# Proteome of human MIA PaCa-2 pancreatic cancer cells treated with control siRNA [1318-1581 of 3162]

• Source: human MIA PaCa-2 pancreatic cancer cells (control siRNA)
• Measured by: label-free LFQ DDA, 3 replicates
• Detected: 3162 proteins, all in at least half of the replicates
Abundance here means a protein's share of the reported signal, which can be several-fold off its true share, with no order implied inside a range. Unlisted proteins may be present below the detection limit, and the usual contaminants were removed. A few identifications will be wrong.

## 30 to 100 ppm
gene	protein
ABHD14B	Putative protein-lysine deacylase ABHD14B
ACADM	Medium-chain specific acyl-CoA dehydrogenase, mitochondrial
ACP1	Low molecular weight phosphotyrosine protein phosphatase
AGPS	Alkyldihydroxyacetonephosphate synthase, peroxisomal
AHCYL1/AHCYL2	S-adenosylhomocysteine hydrolase-like protein 1
AHNAK2	Protein AHNAK2
AIMP2	Aminoacyl tRNA synthase complex-interacting multifunctional protein 2
AK6	Adenylate kinase isoenzyme 6
ANKHD1	Ankyrin repeat and KH domain-containing protein 1
AP1B1	AP-1 complex subunit beta-1
AP1G1	AP-1 complex subunit gamma-1
AP1S1	AP-1 complex subunit sigma-1A
AP3B1	AP-3 complex subunit beta-1
AQR	RNA helicase aquarius
ARHGEF2	Rho guanine nucleotide exchange factor 2
ARL1	ADP-ribosylation factor-like protein 1
ATG16L1	Autophagy-related protein 16-1
ATG4B	Cysteine protease ATG4B
AURKB	Aurora kinase B
BAG6	Large proline-rich protein BAG6
BCS1L	Mitochondrial chaperone BCS1
BLVRA	Biliverdin reductase A
BOP1	Ribosome biogenesis protein BOP1
CARS1	Cysteine--tRNA ligase, cytoplasmic
CBFB	Core-binding factor subunit beta
CCDC47	PAT complex subunit CCDC47
CCN1	CCN family member 1
CCZ1/CCZ1B	Vacuolar fusion protein CCZ1 homolog
CD63	CD63 antigen
CELF1	CUGBP Elav-like family member 1
CEP170	Centrosomal protein of 170 kDa
CEP350	Centrosome-associated protein 350
CFAP20	Cilia- and flagella-associated protein 20
CHERP	Calcium homeostasis endoplasmic reticulum protein
CHMP4B	Charged multivesicular body protein 4b
CKMT1A	Creatine kinase U-type, mitochondrial
CLDN11	Claudin-11
CLINT1	Clathrin interactor 1
CMBL	Carboxymethylenebutenolidase homolog
CNPY2	Canopy FGF signaling regulator 2
COPS3	COP9 signalosome complex subunit 3
COPS4	COP9 signalosome complex subunit 4
COPS7B	COP9 signalosome complex subunit 7b
COPS8	COP9 signalosome complex subunit 8
COPZ1	Coatomer subunit zeta-1
CORO7	Coronin-7
COX6B1	Cytochrome c oxidase subunit 6B1
CPNE3	Copine-3
CPOX	Oxygen-dependent coproporphyrinogen-III oxidase, mitochondrial
CRIP2	Cysteine-rich protein 2
CSRP1	Cysteine and glycine-rich protein 1
CSTF2	Cleavage stimulation factor subunit 2
CTSA	Lysosomal protective protein
CUL1	Cullin-1
DBNL	Drebrin-like protein
DCUN1D1	DCN1-like protein 1
DCUN1D5	DCN1-like protein 5
DCXR	L-xylulose reductase
DEGS1	Sphingolipid delta(4)-desaturase DES1
DHCR7	7-dehydrocholesterol reductase
DHX30	ATP-dependent RNA helicase DHX30
DKC1	H/ACA ribonucleoprotein complex subunit DKC1
DNM2	Dynamin-2
DNTTIP2	Deoxynucleotidyltransferase terminal-interacting protein 2
DPP9	Dipeptidyl peptidase 9
DRAP1	Dr1-associated corepressor
DUSP12	Dual specificity protein phosphatase 12
EIF2B2	Translation initiation factor eIF2B subunit beta
EIF2B3	Translation initiation factor eIF2B subunit gamma
EIF4EBP1	Eukaryotic translation initiation factor 4E-binding protein 1
ELAC2	Zinc phosphodiesterase ELAC protein 2
ELOVL5	Very long chain fatty acid elongase 5
ELP1	Elongator complex protein 1
ESF1	ESF1 homolog
ESYT1	Extended synaptotagmin-1
EXOSC6	Exosome complex component MTR3
FAM136A	Protein FAM136A
FASTKD2	FAST kinase domain-containing protein 2, mitochondrial
GAA	Lysosomal alpha-glucosidase
GAR1	H/ACA ribonucleoprotein complex subunit 1
GFPT1	Glutamine--fructose-6-phosphate aminotransferase [isomerizing] 1
GGCT	Gamma-glutamylcyclotransferase
GNA13	Guanine nucleotide-binding protein subunit alpha-13
GNAI2	Guanine nucleotide-binding protein G(i) subunit alpha-2
GPD2	Glycerol-3-phosphate dehydrogenase, mitochondrial
GPX4	Phospholipid hydroperoxide glutathione peroxidase GPX4
GSN	Gelsolin
GSS	Glutathione synthetase
GTF2F1	General transcription factor IIF subunit 1
GTF3C5	General transcription factor 3C polypeptide 5
GYG1	Glycogenin-1
H1-0	Histone H1.0
H1-10	Histone H1.10
HBS1L	HBS1-like protein
HDAC2	Histone deacetylase 2
HEATR1	HEAT repeat-containing protein 1
HEATR3	HEAT repeat-containing protein 3
HK1	Hexokinase-1
HLA-A	HLA class I histocompatibility antigen, A alpha chain
HLA-C	HLA class I histocompatibility antigen, C alpha chain
ISYNA1	Inositol-3-phosphate synthase 1
JAGN1	Protein jagunal homolog 1
JPT2	Jupiter microtubule associated homolog 2
KDM1A	Lysine-specific histone demethylase 1A
KIF11	Kinesin-like protein KIF11
KIF2A	Kinesin-like protein KIF2A
KIF2C	Kinesin-like protein KIF2C
KRR1	KRR1 small subunit processome component homolog
LARP1	La-related protein 1
LRRFIP1	Leucine-rich repeat flightless-interacting protein 1
LSM4	U6 snRNA-associated Sm-like protein LSm4
LYPLA1	Acyl-protein thioesterase 1
MAIP1	m-AAA protease-interacting protein 1, mitochondrial
MAP1LC3B/MAP1LC3B2	Microtubule-associated protein 1 light chain 3 beta
MAP2K3	Dual specificity mitogen-activated protein kinase kinase 3
MBNL1	Muscleblind-like protein 1
MCCC2	Methylcrotonoyl-CoA carboxylase beta chain, mitochondrial
METAP1	Methionine aminopeptidase 1
METAP2	Methionine aminopeptidase 2
MGST3	Glutathione S-transferase 3, mitochondrial
MLF2	Myeloid leukemia factor 2
MRPL1	Large ribosomal subunit protein uL1m
MRPL44	Large ribosomal subunit protein mL44
MRPL47	Large ribosomal subunit protein uL29m
MRPS6	Small ribosomal subunit protein bS6m
MSH6	DNA mismatch repair protein Msh6
MT-CO2	Cytochrome c oxidase subunit 2
MTA2	Metastasis-associated protein MTA2
NAE1	NEDD8-activating enzyme E1 regulatory subunit
NAT10	RNA cytidine acetyltransferase
NCBP2	Nuclear cap-binding protein subunit 2
NCDN	Neurochondrin
NCKAP1	Nck-associated protein 1
NDUFA9	NADH dehydrogenase [ubiquinone] 1 alpha subcomplex subunit 9, mitochondrial
NDUFAF4	NADH dehydrogenase [ubiquinone] 1 alpha subcomplex assembly factor 4
NDUFS2	NADH dehydrogenase [ubiquinone] iron-sulfur protein 2, mitochondrial
NEK7	Serine/threonine-protein kinase Nek7
NENF	Neudesin
NHERF1	Na(+)/H(+) exchange regulatory cofactor NHE-RF1
NMT1	Glycylpeptide N-tetradecanoyltransferase 1
NOC2L	Nucleolar complex protein 2 homolog
NOMO2/NOMO1/NOMO3	BOS complex subunit NOMO2
NOP16	Nucleolar protein 16
NRDC	Nardilysin
NSFL1C	NSFL1 cofactor p47
NTMT1	N-terminal Xaa-Pro-Lys N-methyltransferase 1
NUDCD2	NudC domain-containing protein 2
NUDT19	Acyl-coenzyme A diphosphatase NUDT19
NUP107	Nuclear pore complex protein Nup107
NUP205	Nuclear pore complex protein Nup205
NUP43	Nucleoporin Nup43
NUP50	Nuclear pore complex protein Nup50
NUP85	Nuclear pore complex protein Nup85
OXA1L	Mitochondrial inner membrane protein OXA1L
P4HA1	Prolyl 4-hydroxylase subunit alpha-1
PAPOLA	Poly(A) polymerase alpha
PAPSS1	Bifunctional 3'-phosphoadenosine 5'-phosphosulfate synthase 1
PBDC1	Protein PBDC1
PCNP	PEST proteolytic signal-containing nuclear protein
PDCD10	Programmed cell death protein 10
PDHA1	Pyruvate dehydrogenase E1 component subunit alpha, somatic form, mitochondrial
PDS5A	Sister chromatid cohesion protein PDS5 homolog A
PFAS	Phosphoribosylformylglycinamidine synthase
PFDN6	Prefoldin subunit 6
PGM1	Phosphoglucomutase-1
PHAX	Phosphorylated adapter RNA export protein
PHLDB2	Pleckstrin homology-like domain family B member 2
PICALM	Phosphatidylinositol-binding clathrin assembly protein
PIN1	Peptidyl-prolyl cis-trans isomerase NIMA-interacting 1
PNN	Pinin
POLR2E	DNA-directed RNA polymerases I, II, and III subunit RPABC1
PPA2	Inorganic pyrophosphatase 2, mitochondrial
PPAT	Amidophosphoribosyltransferase
PPIG	Peptidyl-prolyl cis-trans isomerase G
PPP1CB	Serine/threonine-protein phosphatase PP1-beta catalytic subunit
PPP6C	Serine/threonine-protein phosphatase 6 catalytic subunit
PRKAA1	5'-AMP-activated protein kinase catalytic subunit alpha-1
PRKAR1A	cAMP-dependent protein kinase type I-alpha regulatory subunit
PRKAR2A	cAMP-dependent protein kinase type II-alpha regulatory subunit
PRKCI	Protein kinase C iota type
PRNP	Major prion protein
PRP4K	Serine/threonine-protein kinase PRP4 homolog
PRPF4	U4/U6 small nuclear ribonucleoprotein Prp4
PRPSAP2	Phosphoribosyl pyrophosphate synthase-associated protein 2
PSMG2	Proteasome assembly chaperone 2
PSPH	Phosphoserine phosphatase
PTBP3	Polypyrimidine tract-binding protein 3
PTPN1	Tyrosine-protein phosphatase non-receptor type 1
PTPRF	Receptor-type tyrosine-protein phosphatase F
PURB	Transcriptional regulator protein Pur-beta
RAB27B	Ras-related protein Rab-27B
RBM17	Splicing factor 45
RBM25	RNA-binding protein 25
RBX1	E3 ubiquitin-protein ligase RBX1
RDH11	Retinol dehydrogenase 11
RNF213	E3 ubiquitin-protein ligase RNF213
RP2	Protein XRP2
RPA3	Replication protein A 14 kDa subunit
RPL37A	Large ribosomal subunit protein eL43
RRP9	U3 small nucleolar RNA-interacting protein 2
RTTN	Rotatin
SAFB	Scaffold attachment factor B1
SAMM50	Sorting and assembly machinery component 50 homolog
SCFD1	Sec1 family domain-containing protein 1
SCO1	Protein SCO1 homolog, mitochondrial
SCP2	Sterol carrier protein 2
SDHB	Succinate dehydrogenase [ubiquinone] iron-sulfur subunit, mitochondrial
SEPHS1	Selenide, water dikinase 1
SERPINB1	Leukocyte elastase inhibitor
SF3A2	Splicing factor 3A subunit 2
SF3B2	Splicing factor 3B subunit 2
SF3B6	Splicing factor 3B subunit 6
SLC35A4	SLC35A4 upstream open reading frame protein
SLK	STE20-like serine/threonine-protein kinase
SMAP	Small acidic protein
SMARCA5	SWI/SNF-related matrix-associated actin-dependent regulator of chromatin subfamily A member 5
SNRPB2	U2 small nuclear ribonucleoprotein B''
SNW1	SNW domain-containing protein 1
SNX5	Sorting nexin-5
SPAG9	C-Jun-amino-terminal kinase-interacting protein 4
SPCS1	Signal peptidase complex subunit 1
SPCS2	Signal peptidase complex subunit 2
SQSTM1	Sequestosome-1
SRP72	Signal recognition particle subunit SRP72
STT3B	Dolichyl-diphosphooligosaccharide--protein glycosyltransferase subunit STT3B
SUCLG1	Succinate--CoA ligase [ADP/GDP-forming] subunit alpha, mitochondrial
SYAP1	Synapse-associated protein 1
TBCE	Tubulin-specific chaperone E
TBL1XR1	F-box-like/WD repeat-containing protein TBL1XR1
TBL3	Transducin beta-like protein 3
TFB2M	Dimethyladenosine transferase 2, mitochondrial
TIMM13	Mitochondrial import inner membrane translocase subunit Tim13
TMA16	Translation machinery-associated protein 16
TMED2	Transmembrane emp24 domain-containing protein 2
TMED5	Transmembrane emp24 domain-containing protein 5
TOMM22	Mitochondrial import receptor subunit TOM22 homolog
TP53	Cellular tumor antigen p53
TRMT1	tRNA (guanine(26)-N(2))-dimethyltransferase
TSFM	Elongation factor Ts, mitochondrial
TSNAX	Translin-associated protein X
TSR1	Pre-rRNA-processing protein TSR1 homolog
TXNDC9	Thioredoxin domain-containing protein 9
UBA3	NEDD8-activating enzyme E1 catalytic subunit
UBE2K	Ubiquitin-conjugating enzyme E2 K
UBE2S	Ubiquitin-conjugating enzyme E2 S
UBE2Z	Ubiquitin-conjugating enzyme E2 Z
UBXN7	UBX domain-containing protein 7
UCHL3	Ubiquitin carboxyl-terminal hydrolase isozyme L3
UQCRFS1/UQCRFS1P1	Cytochrome b-c1 complex subunit Rieske, mitochondrial
UROD	Uroporphyrinogen decarboxylase
USP7	Ubiquitin carboxyl-terminal hydrolase 7
UTP14A	U3 small nucleolar RNA-associated protein 14 homolog A
UTP18	U3 small nucleolar RNA-associated protein 18 homolog
VPS29	Vacuolar protein sorting-associated protein 29
WDR5	WD repeat-containing protein 5
WDR77	Methylosome protein WDR77
XPO7	Exportin-7
YBX3	Y-box-binding protein 3
YKT6	Synaptobrevin homolog YKT6
YTHDF3	YTH domain-containing family protein 3
ZFR	Zinc finger RNA-binding protein
ZNF207	BUB3-interacting and GLEBS motif-containing protein ZNF207
ZNF326	DBIRD complex subunit ZNF326
ZRANB2	Zinc finger Ran-binding domain-containing protein 2